## XP_020956671.1, WD repeat-containing protein 1, Sus scrofa

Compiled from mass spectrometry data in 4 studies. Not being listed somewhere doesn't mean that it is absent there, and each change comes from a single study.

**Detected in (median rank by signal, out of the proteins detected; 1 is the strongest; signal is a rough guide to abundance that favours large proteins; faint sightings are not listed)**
- muscle satellite cells; rank 220 of 2700 (1 study)
- skeletal muscle; rank 190 of 1800 (2 studies, 180 to 210)
- skeletal muscle (upper arm); rank 190 of 1600 (1 study)
- skeletal muscle (thigh); rank 200 of 1700 (1 study)
- triceps brachii muscle; rank 200 of 950 (1 study)
- biceps femoris muscle; rank 210 of 910 (1 study)
- heart; rank 260 of 1300 (2 studies, 230 to 290)
- maxillary alveolar bone; rank 190 of 430 (1 study)
- mandibular alveolar bone; rank 200 of 400 (1 study)

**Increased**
- skeletal muscle of domestic pigs; DMD exon 52 deletion vs wild type, older than 6 months: 1.8x (n=2)